# TG 18:0_40:2

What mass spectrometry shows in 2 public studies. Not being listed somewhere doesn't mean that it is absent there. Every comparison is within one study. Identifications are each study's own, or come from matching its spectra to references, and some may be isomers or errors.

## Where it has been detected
liver (Mus musculus)  1 study
liver tumor (Mus musculus)  1 study

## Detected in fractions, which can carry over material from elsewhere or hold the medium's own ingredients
SH-SY5Y cells, endolysosomes (Homo sapiens)  1 study

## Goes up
high fat diet vs control diet, both PBS injected, in liver of adult male C57BL/6N mice: 7.3-fold (n=4)